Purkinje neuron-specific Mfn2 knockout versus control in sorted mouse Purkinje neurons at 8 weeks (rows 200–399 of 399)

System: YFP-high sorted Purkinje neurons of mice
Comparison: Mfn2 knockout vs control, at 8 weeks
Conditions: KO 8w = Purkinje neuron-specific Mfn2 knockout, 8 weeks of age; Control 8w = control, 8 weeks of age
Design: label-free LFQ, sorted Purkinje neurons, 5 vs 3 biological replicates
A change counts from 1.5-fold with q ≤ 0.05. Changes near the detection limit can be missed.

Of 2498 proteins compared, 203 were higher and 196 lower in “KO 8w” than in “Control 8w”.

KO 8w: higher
Fdx1 – Adrenodoxin, mitochondrial [P46656] | 2x, 5/5 agree, q=0.03
Pdk3 – [Pyruvate dehydrogenase (acetyl-transferring)] kinase isozyme 3, mitochondrial [Q922H2] | 2x, 5/5 agree, q=0.01
Rad50 – DNA repair protein RAD50 [P70388] | 2x, 5/5 agree, q=0.02
Rexo2 – Oligoribonuclease, mitochondrial [Q9D8S4] | 2x, 5/5 agree, q=0.01
Qdpr – Dihydropteridine reductase [Q8BVI4] | 2x, 5/5 agree, q=0.003
Slc25a25 – Mitochondrial adenyl nucleotide antiporter SLC25A25 [A2ASZ8] | 2x, 5/5 agree, q=0.006
Cpe – Carboxypeptidase E [Q00493] | 2x, 5/5 agree, q=0.004
Mrpl12 – Large ribosomal subunit protein bL12m [Q9DB15] | 2x, 5/5 agree, q=0.01
Ptpn2 – Tyrosine-protein phosphatase non-receptor type 2 [Q06180] | 2x, 5/5 agree, q=0.04
Timm44 – Mitochondrial import inner membrane translocase subunit TIM44 [O35857] | 2x, 5/5 agree, q=0.005
Hadh – Hydroxyacyl-coenzyme A dehydrogenase, mitochondrial [Q61425] | 2x, 5/5 agree, q=0.01
Slc12a2 – Solute carrier family 12 member 2 [P55012] | 2x, 5/5 agree, q=0.006
Gars1 – Glycine--tRNA ligase [Q9CZD3] | 2x, 5/5 agree, q=0.01
Ncbp2as2 – Ncbp2 antisense 2 (head to head) [A0A0J9YTR2] | 1.9x, 5/5 agree, q=0.04
Cat – Catalase [P24270] | 1.9x, 5/5 agree, q=0.006
Acot2 – Acyl-coenzyme A thioesterase 2, mitochondrial [Q9QYR9] | 1.9x, 5/5 agree, q=0.004
Hibch – 3-hydroxyisobutyryl-CoA hydrolase, mitochondrial [Q8QZS1] | 1.9x, 5/5 agree, q=0.002
Dnaja3 – DnaJ homolog subfamily A member 3, mitochondrial [Q99M87] | 1.9x, 5/5 agree, q=0.007
Stoml2 – Stomatin-like protein 2, mitochondrial [Q99JB2] | 1.9x, 5/5 agree, q=0.004
Ptrh2 – Peptidyl-tRNA hydrolase 2, mitochondrial [Q8R2Y8] | 1.9x, 5/5 agree, q=0.05
Fah – Fumarylacetoacetase [P35505] | 1.9x, 5/5 agree, q=0.005
Endod1 – Endonuclease domain-containing 1 protein [Q8C522] | 1.9x, 5/5 agree, q=0.01
Psat1 – Phosphoserine aminotransferase [Q99K85] | 1.9x, 5/5 agree, q=0.004
Ndufaf4 – NADH dehydrogenase [ubiquinone] 1 alpha subcomplex assembly factor 4 [Q9D1H6] | 1.9x, 5/5 agree, q=0.01
Gfm1 – Elongation factor G, mitochondrial [Q8K0D5] | 1.9x, 5/5 agree, q=0.01
Vamp3 – Vesicle-associated membrane protein 3 [P63024] | 1.9x, 4/4 agree, q=0.05
Pmpcb – Mitochondrial-processing peptidase subunit beta [Q9CXT8] | 1.9x, 5/5 agree, q=0.01
Acot13 – Acyl-coenzyme A thioesterase 13 [Q9CQR4] | 1.9x, 5/5 agree, q=0.03
Nfu1 – NFU1 iron-sulfur cluster scaffold homolog, mitochondrial [Q9QZ23] | 1.8x, 5/5 agree, q=0.02
Chchd5 – Coiled-coil-helix-coiled-coil-helix domain-containing protein 5 [Q9CQP3] | 1.8x, 4/4 agree, q=0.03
Ermn – Ermin [Q5EBJ4] | 1.8x, 5/5 agree, q=0.01
Rmdn1 – Regulator of microtubule dynamics protein 1 [Q9DCV4] | 1.8x, 5/5 agree, q=0.03
Mpc1 – Mitochondrial pyruvate carrier 1 [P63030] | 1.8x, 5/5 agree, q=0.03
Gyg1 – Glycogenin-1 [Q9R062] | 1.8x, 5/5 agree, q=0.03
App – Amyloid-beta precursor protein [P12023] | 1.8x, 5/5 agree, q=0.003
G6pdx – Glucose-6-phosphate 1-dehydrogenase X [Q00612] | 1.8x, 5/5 agree, q=0.02
Qki – KH domain-containing RNA-binding protein QKI [Q9QYS9] | 1.8x, 5/5 agree, q=0.04
Crat – Carnitine O-acetyltransferase [P47934] | 1.8x, 5/5 agree, q=0.02
Fahd2a – Oxaloacetate tautomerase Fahd2a, mitochondrial [Q3TC72] | 1.8x, 5/5 agree, q=0.01
Pc – Pyruvate carboxylase, mitochondrial [Q05920] | 1.8x, 5/5 agree, q=0.003
Ahcy – Adenosylhomocysteinase [P50247] | 1.8x, 5/5 agree, q=0.03
Bcat1 – Branched-chain-amino-acid aminotransferase, cytosolic [P24288] | 1.8x, 5/5 agree, q=0.02
Sirt5 – NAD-dependent protein deacylase sirtuin-5, mitochondrial [Q8K2C6] | 1.8x, 5/5 agree, q=0.01
Hibadh – 3-hydroxyisobutyrate dehydrogenase, mitochondrial [Q99L13] | 1.8x, 5/5 agree, q=0.004
Cyb5r1 – NADH-cytochrome b5 reductase 1 [Q9DB73] | 1.8x, 5/5 agree, q=0.01
Acadl – Long-chain specific acyl-CoA dehydrogenase, mitochondrial [P51174] | 1.8x, 5/5 agree, q=0.005
Phb1 – Prohibitin 1 [P67778] | 1.8x, 5/5 agree, q=0.003
Dnajc19 – Mitochondrial import inner membrane translocase subunit TIM14 [Q9CQV7] | 1.8x, 5/5 agree, q=0.02
C4b – Complement C4-B [P01029] | 1.8x, 5/5 agree, q=0.05
Pcca – Propionyl-CoA carboxylase alpha chain, mitochondrial [Q91ZA3] | 1.8x, 5/5 agree, q=0.005
Acot9/Acot10 – Acyl-coenzyme A thioesterase 9, mitochondrial [Q9R0X4] | 1.8x, 5/5 agree, q=0.006
Them4 – Acyl-coenzyme A thioesterase THEM4 [Q3UUI3] | 1.8x, 5/5 agree, q=0.007
Vwa8 – von Willebrand factor A domain-containing protein 8 [Q8CC88] | 1.8x, 5/5 agree, q=0.007
Osbp – Oxysterol-binding protein 1 [Q3B7Z2] | 1.8x, 5/5 agree, q=0.04
Ndufaf3 – NADH dehydrogenase [ubiquinone] 1 alpha subcomplex assembly factor 3 [Q9JKL4] | 1.7x, 5/5 agree, q=0.04
Ssbp1 – Single-stranded DNA-binding protein, mitochondrial [Q9CYR0] | 1.7x, 5/5 agree, q=0.02
Farsa – Phenylalanine--tRNA ligase alpha subunit [Q8C0C7] | 1.7x, 5/5 agree, q=0.02
Bcat2 – Branched-chain-amino-acid aminotransferase, mitochondrial [O35855] | 1.7x, 5/5 agree, q=0.02
Ca2 – Carbonic anhydrase 2 [P00920] | 1.7x, 5/5 agree, q=0.03
Alg2 – Alpha-1,3/1,6-mannosyltransferase ALG2 [Q9DBE8] | 1.7x, 5/5 agree, q=0.01
Serpinc1 – Antithrombin-III [P32261] | 1.7x, 5/5 agree, q=0.05
Actb – Actin, cytoplasmic 1 [P60710] | 1.7x, 5/5 agree, q=0.05
Eci2 – Enoyl-CoA delta isomerase 2 [Q9WUR2] | 1.7x, 5/5 agree, q=0.03
Lyrm7 – Complex III assembly factor LYRM7 [Q9DA03] | 1.7x, 5/5 agree, q=0.02
Dlst – Dihydrolipoyllysine-residue succinyltransferase component of 2-oxoglutarate dehydrogenase complex, mitochondrial [Q9D2G2] | 1.7x, 5/5 agree, q=0.005
Fam162a – Protein FAM162A [Q9D6U8] | 1.7x, 5/5 agree, q=0.01
Hspg2 – Basement membrane-specific heparan sulfate proteoglycan core protein [Q05793] | 1.7x, 5/5 agree, q=0.05
Tamm41 – Phosphatidate cytidylyltransferase, mitochondrial [Q3TUH1] | 1.7x, 5/5 agree, q=0.02
Yars2 – Tyrosine--tRNA ligase, mitochondrial [Q8BYL4] | 1.7x, 5/5 agree, q=0.04
Acad9 – Complex I assembly factor ACAD9, mitochondrial [Q8JZN5] | 1.7x, 5/5 agree, q=0.007
Acadm – Medium-chain specific acyl-CoA dehydrogenase, mitochondrial [P45952] | 1.7x, 5/5 agree, q=0.04
Gk – Glycerol kinase [Q64516] | 1.6x, 5/5 agree, q=0.02
Abat – 4-aminobutyrate aminotransferase, mitochondrial [P61922] | 1.6x, 5/5 agree, q=0.003
Serpinb9b – R86 [Q9DAV6] | 1.6x, 5/5 agree, q=0.05
Acox1 – Peroxisomal acyl-coenzyme A oxidase 1 [Q9R0H0] | 1.6x, 5/5 agree, q=0.03
Psmd6 – 26S proteasome non-ATPase regulatory subunit 6 [Q99JI4] | 1.6x, 5/5 agree, q=0.03
Bphl – Serine hydrolase BPHL [Q8R164] | 1.6x, 5/5 agree, q=0.007
Echs1 – Enoyl-CoA hydratase, mitochondrial [Q8BH95] | 1.6x, 5/5 agree, q=0.01
Aplp2 – Amyloid beta precursor like protein 2 [Q06335] | 1.6x, 5/5 agree, q=0.02
Pccb – Propionyl-CoA carboxylase beta chain, mitochondrial [Q99MN9] | 1.6x, 5/5 agree, q=0.02
Clybl – Citramalyl-CoA lyase, mitochondrial [Q8R4N0] | 1.6x, 5/5 agree, q=0.03
Ak2 – Adenylate kinase 2, mitochondrial [Q9WTP6] | 1.6x, 5/5 agree, q=0.02
Chchd2 – Coiled-coil-helix-coiled-coil-helix domain-containing protein 2 [Q9D1L0] | 1.6x, 5/5 agree, q=0.03
Timm8b – Mitochondrial import inner membrane translocase subunit Tim8 B [P62077] | 1.6x, 5/5 agree, q=0.02
Opa3 – Optic atrophy 3 protein homolog [Q505D7] | 1.6x, 5/5 agree, q=0.02
Hnrnpl – Heterogeneous nuclear ribonucleoprotein L [Q8R081] | 1.6x, 5/5 agree, q=0.02
Nptx1 – Neuronal pentraxin-1 [Q62443] | 1.6x, 5/5 agree, q=0.03
Phgdh – D-3-phosphoglycerate dehydrogenase [Q61753] | 1.6x, 5/5 agree, q=0.006
Cuta – Protein CutA [Q9CQ89] | 1.5x, 5/5 agree, q=0.03
Glrx5 – Glutaredoxin-related protein 5, mitochondrial [Q80Y14] | 1.5x, 5/5 agree, q=0.02
Sdhb – Succinate dehydrogenase [ubiquinone] iron-sulfur subunit, mitochondrial [Q9CQA3] | 1.5x, 5/5 agree, q=0.01
Ogdhl – 2-oxoglutarate dehydrogenase-like, mitochondrial [E9Q7L0] | 1.5x, 5/5 agree, q=0.005
Cct7 – T-complex protein 1 subunit eta [P80313] | 1.5x, 5/5 agree, q=0.03
Mdh2 – Malate dehydrogenase, mitochondrial [P08249] | 1.5x, 5/5 agree, q=0.006
Sdha – Succinate dehydrogenase [ubiquinone] flavoprotein subunit, mitochondrial [Q8K2B3] | 1.5x, 5/5 agree, q=0.009
Idh3b – Isocitrate dehydrogenase [NAD] subunit, mitochondrial [Q91VA7] | 1.5x, 5/5 agree, q=0.005
Clpp – ATP-dependent Clp protease proteolytic subunit, mitochondrial [O88696] | 1.5x, 5/5 agree, q=0.02
Iars2 – Isoleucine--tRNA ligase, mitochondrial [Q8BIJ6] | 1.5x, 5/5 agree, q=0.009
Acsl6 – Long-chain-fatty-acid--CoA ligase 6 [Q91WC3] | 1.5x, 5/5 agree, q=0.03
Hspd1 – 60 kDa heat shock protein, mitochondrial [P63038] | 1.5x, 5/5 agree, q=0.02
Pdha1 – Pyruvate dehydrogenase E1 component subunit alpha, somatic form, mitochondrial [P35486] | 1.5x, 5/5 agree, q=0.01
Got2 – Aspartate aminotransferase, mitochondrial [P05202] | 1.5x, 5/5 agree, q=0.006
Tsfm – Elongation factor Ts, mitochondrial [Q9CZR8] | 1.5x, 5/5 agree, q=0.03

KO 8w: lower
Gap43 – Neuromodulin [P06837] | 1.8x, 5/5 agree, q=0.005
Tmsb10 – Thymosin beta-10 [Q6ZWY8] | 1.8x, 5/5 agree, q=0.01
Stx1b – Syntaxin-1B [P61264] | 1.8x, 5/5 agree, q=0.003
Als2 – Alsin [Q920R0] | 1.8x, 4/4 agree, q=0.04
Git2 – GIT ArfGAP 2 [E9PVA6] | 1.8x, 5/5 agree, q=0.01
Slc6a1 – Sodium- and chloride-dependent GABA transporter 1 [P31648] | 1.8x, 5/5 agree, q=0.01
Pclo – Protein piccolo [Q9QYX7] | 1.8x, 5/5 agree, q=0.004
Ndufa12 – NADH dehydrogenase [ubiquinone] 1 alpha subcomplex subunit 12 [Q7TMF3] | 1.8x, 5/5 agree, q=0.002
Ndufv2 – NADH dehydrogenase [ubiquinone] flavoprotein 2, mitochondrial [Q9D6J6] | 1.8x, 5/5 agree, q=0.004
Kiaa0513 – Uncharacterized protein KIAA0513 [Q8R0A7] | 1.8x, 5/5 agree, q=0.005
Syt7 – Synaptotagmin-7 [Q9R0N7] | 1.8x, 5/5 agree, q=0.02
Carmil2 – Capping protein, Arp2/3 and myosin-I linker protein 2 [Q3V3V9] | 1.8x, 5/5 agree, q=0.02
Cox6b1 – Cytochrome c oxidase subunit 6B1 [P56391] | 1.8x, 5/5 agree, q=0.001
Ctbp1 – C-terminal-binding protein 1 [O88712] | 1.8x, 5/5 agree, q=0.004
Gprin1 – G protein-regulated inducer of neurite outgrowth 1 [Q3UNH4] | 1.8x, 5/5 agree, q=0.008
Psd3 – PH and SEC7 domain-containing protein 3 [Q2PFD7] | 1.8x, 5/5 agree, q=0.008
Scamp3 – Secretory carrier-associated membrane protein 3 [O35609] | 1.8x, 5/5 agree, q=0.05
Gng3 – Guanine nucleotide-binding protein G(I)/G(S)/G(O) subunit gamma-3 [P63216] | 1.7x, 5/5 agree, q=0.02
Rph3a – Rabphilin-3A [P47708] | 1.7x, 5/5 agree, q=0.008
Ndufs3 – NADH dehydrogenase [ubiquinone] iron-sulfur protein 3, mitochondrial [Q9DCT2] | 1.7x, 5/5 agree, q=0.008
Ndufs4 – NADH dehydrogenase [ubiquinone] iron-sulfur protein 4, mitochondrial [Q9CXZ1] | 1.7x, 5/5 agree, q=0.002
Ndufb4 – NADH dehydrogenase [ubiquinone] 1 beta subcomplex subunit 4 [Q9CQC7] | 1.7x, 5/5 agree, q=0.005
Tsc22d1 – TSC22 domain family protein 1 [P62500] | 1.7x, 5/5 agree, q=0.05
Efhd2 – EF-hand domain-containing protein D2 [Q9D8Y0] | 1.7x, 5/5 agree, q=0.05
Atp2b3 – Calcium-transporting ATPase [A2ALL9] | 1.7x, 5/5 agree, q=0.006
Cplx2 – Complexin-2 [P84086] | 1.7x, 5/5 agree, q=0.005
Ndufv1 – NADH dehydrogenase [ubiquinone] flavoprotein 1, mitochondrial [Q91YT0] | 1.7x, 5/5 agree, q=0.01
Prune2 – Protein prune homolog 2 [Q52KR3] | 1.7x, 5/5 agree, q=0.03
Mapre3 – Microtubule-associated protein RP/EB family member 3 [Q6PER3] | 1.7x, 5/5 agree, q=0.02
Pip4k2b – Phosphatidylinositol 5-phosphate 4-kinase type-2 beta [Q80XI4] | 1.7x, 5/5 agree, q=0.008
Sv2a – Synaptic vesicle glycoprotein 2A [Q9JIS5] | 1.7x, 5/5 agree, q=0.006
Ndufa7 – NADH dehydrogenase [ubiquinone] 1 alpha subcomplex subunit 7 [Q9Z1P6] | 1.7x, 5/5 agree, q=0.007
Mtfr1l – Mitochondrial fission regulator 1-like [Q9CWE0] | 1.7x, 5/5 agree, q=0.05
Ddt – D-dopachrome decarboxylase [O35215] | 1.7x, 5/5 agree, q=0.05
Mpp3 – MAGUK p55 subfamily member 3 [O88910] | 1.7x, 5/5 agree, q=0.009
Cacnb4 – Voltage-dependent L-type calcium channel subunit beta-4 [Q8R0S4] | 1.7x, 5/5 agree, q=0.02
Syn1 – Synapsin-1 [O88935] | 1.7x, 5/5 agree, q=0.004
Tagln3 – Transgelin-3 [Q9R1Q8] | 1.7x, 5/5 agree, q=0.02
Rock2 – Rho-associated protein kinase 2 [P70336] | 1.7x, 5/5 agree, q=0.04
Ndufa4 – Cytochrome c oxidase subunit NDUFA4 [Q62425] | 1.7x, 5/5 agree, q=0.007
Wdr7 – WD repeat-containing protein 7 [Q920I9] | 1.7x, 5/5 agree, q=0.01
Epb41l1 – Band 4.1-like protein 1 [Q9Z2H5] | 1.7x, 5/5 agree, q=0.03
Ndufa13 – NADH dehydrogenase [ubiquinone] 1 alpha subcomplex subunit 13 [Q9ERS2] | 1.7x, 5/5 agree, q=0.005
Homer3 – Homer protein homolog 3 [Q99JP6] | 1.7x, 5/5 agree, q=0.02
Cltb – Clathrin light chain B [Q6IRU5] | 1.7x, 5/5 agree, q=0.006
Sptbn2 – Spectrin beta chain [Q68FG2] | 1.6x, 5/5 agree, q=0.009
Lin7a – Protein lin-7 homolog A [Q8JZS0] | 1.6x, 5/5 agree, q=0.02
Snap25 – Synaptosomal-associated protein 25 [P60879] | 1.6x, 5/5 agree, q=0.01
Endog – Endonuclease G, mitochondrial [O08600] | 1.6x, 5/5 agree, q=0.04
Ap3d1 – AP-3 complex subunit delta-1 [O54774] | 1.6x, 5/5 agree, q=0.02
Uqcrq – Cytochrome b-c1 complex subunit 8 [Q9CQ69] | 1.6x, 5/5 agree, q=0.03
Oxr1 – Oxidation resistance protein 1 [Q4KMM3] | 1.6x, 5/5 agree, q=0.01
Sv2b – Synaptic vesicle glycoprotein 2B [Q8BG39] | 1.6x, 5/5 agree, q=0.01
Klc2 – Kinesin light chain 2 [O88448] | 1.6x, 5/5 agree, q=0.05
Stxbp1 – Syntaxin-binding protein 1 [O08599] | 1.6x, 5/5 agree, q=0.005
Nedd8 – Ubiquitin-like protein NEDD8 [P29595] | 1.6x, 5/5 agree, q=0.03
Rab3a – Ras-related protein Rab-3A [P63011] | 1.6x, 5/5 agree, q=0.01
Tecpr1 – Tectonin beta-propeller repeat-containing protein 1 [Q80VP0] | 1.6x, 5/5 agree, q=0.02
Syt2 – Synaptotagmin-2 [P46097] | 1.6x, 5/5 agree, q=0.03
Palm – Paralemmin-1 [Q9Z0P4] | 1.6x, 5/5 agree, q=0.01
Uqcrfs1 – Cytochrome b-c1 complex subunit Rieske, mitochondrial [Q9CR68] | 1.6x, 5/5 agree, q=0.006
Mtatp8 – ATP synthase F(0) complex subunit 8 [P03930] | 1.6x, 5/5 agree, q=0.005
Vat1l – Synaptic vesicle membrane protein VAT-1 homolog-like [Q80TB8] | 1.6x, 5/5 agree, q=0.02
Srcin1 – SRC kinase signaling inhibitor 1 [Q9QWI6] | 1.6x, 5/5 agree, q=0.005
Add3 – Gamma-adducin [Q9QYB5] | 1.6x, 5/5 agree, q=0.008
Sh3gl2 – Endophilin-A1 [Q62420] | 1.6x, 5/5 agree, q=0.009
Ablim1 – Actin-binding LIM protein 1 [Q8K4G5] | 1.6x, 5/5 agree, q=0.01
Zyx – Zyxin [Q62523] | 1.6x, 5/5 agree, q=0.04
Syn2 – Synapsin-2 [Q64332] | 1.6x, 5/5 agree, q=0.008
Uqcrb – Cytochrome b-c1 complex subunit 7 [Q9D855] | 1.6x, 5/5 agree, q=0.004
Dbnl – Drebrin-like protein [Q62418] | 1.6x, 5/5 agree, q=0.04
Ndufa9 – NADH dehydrogenase [ubiquinone] 1 alpha subcomplex subunit 9, mitochondrial [Q9DC69] | 1.6x, 5/5 agree, q=0.007
Aak1 – AP2-associated protein kinase 1 [Q3UHJ0] | 1.6x, 5/5 agree, q=0.02
Kbtbd11 – Kelch repeat and BTB domain-containing protein 11 [Q8BNW9] | 1.6x, 5/5 agree, q=0.04
Pacsin1 – Protein kinase C and casein kinase substrate in neurons protein 1 [Q61644] | 1.6x, 5/5 agree, q=0.008
Ndufb9 – NADH dehydrogenase [ubiquinone] 1 beta subcomplex subunit 9 [Q9CQJ8] | 1.6x, 5/5 agree, q=0.009
Fam131b – Protein FAM131B [Q3TY60] | 1.6x, 5/5 agree, q=0.04
Phyhip – Phytanoyl-CoA hydroxylase-interacting protein [Q8K0S0] | 1.6x, 5/5 agree, q=0.009
Cox4i1 – Cytochrome c oxidase subunit 4 isoform 1, mitochondrial [P19783] | 1.6x, 5/5 agree, q=0.005
Ndufs1 – NADH-ubiquinone oxidoreductase 75 kDa subunit, mitochondrial [Q91VD9] | 1.5x, 5/5 agree, q=0.006
Dpysl4 – Dihydropyrimidinase-related protein 4 [O35098] | 1.5x, 5/5 agree, q=0.009
Camk4 – Calcium/calmodulin-dependent protein kinase type IV [P08414] | 1.5x, 5/5 agree, q=0.02
Ampd2 – AMP deaminase 2 [Q9DBT5] | 1.5x, 5/5 agree, q=0.05
Sgip1 – SH3-containing GRB2-like protein 3-interacting protein 1 [Q8VD37] | 1.5x, 5/5 agree, q=0.03
Madd – MAP kinase-activating death domain protein [Q80U28] | 1.5x, 5/5 agree, q=0.03
Fkbp4 – Peptidyl-prolyl cis-trans isomerase FKBP4 [P30416] | 1.5x, 5/5 agree, q=0.05
Snap91 – Clathrin coat assembly protein AP180 [Q61548] | 1.5x, 5/5 agree, q=0.03
Septin6 – Septin-6 [Q9R1T4] | 1.5x, 5/5 agree, q=0.03
Ndufa10 – NADH dehydrogenase [ubiquinone] 1 alpha subcomplex subunit 10, mitochondrial [Q99LC3] | 1.5x, 5/5 agree, q=0.006
Ppp3ca – Protein phosphatase 3 catalytic subunit alpha [P63328] | 1.5x, 5/5 agree, q=0.02
Dmxl2 – DmX-like protein 2 [Q8BPN8] | 1.5x, 5/5 agree, q=0.03
Ank1 – Ankyrin-1 [Q02357] | 1.5x, 5/5 agree, q=0.01
Amph – Amphiphysin [Q7TQF7] | 1.5x, 5/5 agree, q=0.02
Sorl1 – Sortilin-related receptor [O88307] | 1.5x, 5/5 agree, q=0.03
Sptbn1 – Spectrin beta chain, non-erythrocytic 1 [Q62261] | 1.5x, 5/5 agree, q=0.01
Septin3 – Neuronal-specific septin-3 [Q9Z1S5] | 1.5x, 5/5 agree, q=0.007
Ndufb1 – NADH dehydrogenase [ubiquinone] 1 beta subcomplex subunit 1 [P0DN34] | 1.5x, 5/5 agree, q=0.01